Title: CTHT_0048140 (Threonine dehydratase), Chaetomium thermophilum

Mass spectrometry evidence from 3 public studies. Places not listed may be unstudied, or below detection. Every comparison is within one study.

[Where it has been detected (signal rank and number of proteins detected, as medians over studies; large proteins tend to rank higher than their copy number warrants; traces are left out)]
• cultured cells | no. 680 of 5000 (1 study)
• mycelium | no. 1100 of 3700 (1 study)

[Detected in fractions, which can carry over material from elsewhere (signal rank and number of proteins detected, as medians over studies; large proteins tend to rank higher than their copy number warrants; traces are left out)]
• cultured cells, high-molecular-weight SEC fractions | no. 260 of 3000 (1 study)